## Saccharomyces cerevisiae NPA3 GPN-loop GTPase 1 [P47122]

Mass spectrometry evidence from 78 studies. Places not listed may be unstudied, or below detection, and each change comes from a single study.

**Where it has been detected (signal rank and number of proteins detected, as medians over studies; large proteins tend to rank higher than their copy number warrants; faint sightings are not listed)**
- cultured cells | #1000 of 3200 (67 studies, middle half 840 to 1300)
- meiotic cells | #1700 of 2600 (1 study)

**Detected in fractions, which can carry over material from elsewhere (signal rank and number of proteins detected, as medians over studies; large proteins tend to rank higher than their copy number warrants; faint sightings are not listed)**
- cultured cells, carbonate-washed membranes | #670 of 2900 (1 study)
- cultured cells, soluble fraction | #720 of 2700 (2 studies, 670 to 780)

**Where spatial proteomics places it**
- cytosol | yeast cells

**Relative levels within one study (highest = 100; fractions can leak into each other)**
- fractions of cultured cells: whole 100, carbonate-washed membranes 87, ER membranes, Rtn1 immunoisolation 75, crude membranes 48
- fractions of cultured cells: cytosol 100, 1,000 g pellet 36, 3,000 g pellet 33, 12,000 g pellet 29, down to 78,000 g pellet 6

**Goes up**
- nitrogen limitation (C/N 50) vs carbon limitation [Saccharomyces cerevisiae chemostat cultures at dilution rate 0.2 per hour]: 1.8× (n=2)
- 42 °C for 60 min vs 25 °C, Hsf1-depleted Msn2/4-deleted cells [Saccharomyces cerevisiae cells]: 1.7× (n=3)
- Hsf1 depletion with Msn2/Msn4 deletion vs wild type, at 37 °C for 60 min [Saccharomyces cerevisiae cells]: 2× (n=3)
- 10 mM 3-AT (15 min) vs untreated, monosome fraction [sucrose gradient fractions of formaldehyde-crosslinked cytoplasmic extracts from Saccharomyces cerevisiae BY4741 cells]: 8.8× (n=4)
- 2 h recovery vs YPE growth, wild type [Saccharomyces cerevisiae cells]: 1.6× (n=3)

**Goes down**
- tunicamycin (4 h) vs untreated [wild-type Saccharomyces cerevisiae cells grown in SCD medium]: 1.6× (n=4)
- 37 °C for 60 min vs 25 °C, wild type [Saccharomyces cerevisiae cells]: 2.2× (n=3)

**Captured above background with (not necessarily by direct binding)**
- GFP-Sgt1 pull-down vs GFP alone, at 30 °C [anti-GFP pull-downs from Saccharomyces cerevisiae cells expressing GFP or GFP-Sgt1]: 2.9× (n=4)
- GFP-Sgt1 pull-down vs GFP alone, after heat shock at 42 °C for 30 min [anti-GFP pull-downs from Saccharomyces cerevisiae cells expressing GFP or GFP-Sgt1]: 2.2× (n=4)
- wild-type uS5-FTP pull-down vs FTP alone [FTP affinity purifications from Saccharomyces cerevisiae cells]: quantified only in uS5 wild type (n=4)
- His-Hsc82 pull-down vs untagged strain pull-down [cobalt-affinity pull-downs from UV-irradiated Saccharomyces cerevisiae W303 cells]: 2.7× (n=3)
- GFP-Mrp17 pull-down vs GFP alone [anti-GFP pull-downs from Saccharomyces cerevisiae cells expressing GFP, induced with galactose for 5 h]: quantified only in GFP-Mrp17 (n=4)
- Phb2-FLAG pull-down vs untagged wild-type control, LDS elution [anti-FLAG pull-downs from lysed mitochondria of Saccharomyces cerevisiae]: quantified only in Phb2-FLAG (n=3)

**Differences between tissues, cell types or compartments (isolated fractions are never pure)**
- Elo3-isolated ER membranes vs whole cell lysate [Saccharomyces cerevisiae cells expressing Elo3 bait grown in SCD complete medium]: 1.6× higher (n=3)
- Rtn1-isolated ER membranes vs whole cell lysate [Saccharomyces cerevisiae cells expressing Rtn1 bait grown in SCD complete medium]: 1.6× higher (n=3)

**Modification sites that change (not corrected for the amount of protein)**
- S308 phosphorylation (P47122): starvation vs exponential growth [Saccharomyces cerevisiae BY4741 cells]: 1.8× higher (n=2)
- S313 phosphorylation (P47122): rapamycin for 1 h vs untreated, in npr1 deletion cells [Saccharomyces cerevisiae cells grown in synthetic dextrose complete medium]: 1.8× lower (n=3)
- S313 phosphorylation (P47122): starvation vs exponential growth [Saccharomyces cerevisiae BY4741 cells]: 2.1× lower (n=2)
- S352 phosphorylation (P47122): 8 days of starvation vs exponential growth, both untreated [Saccharomyces cerevisiae cells grown in SD medium]: 35× higher (n=3)
- S352 phosphorylation (P47122): nitrogen starvation vs exponential growth, wild type [Saccharomyces cerevisiae wild-type cells grown in synthetic dextrose complete medium]: 1.6× lower (n=6)
- S352 phosphorylation (P47122): starvation vs exponential growth [Saccharomyces cerevisiae BY4741 cells]: 22× higher (n=2)
- S372 phosphorylation (P47122): 8 days of starvation vs exponential growth, both untreated [Saccharomyces cerevisiae cells grown in SD medium]: 3.2× higher (n=3)
- S372 phosphorylation (P47122): heat shock vs exponential growth, both untreated [Saccharomyces cerevisiae cells grown in SD medium]: 3.7× higher (n=3)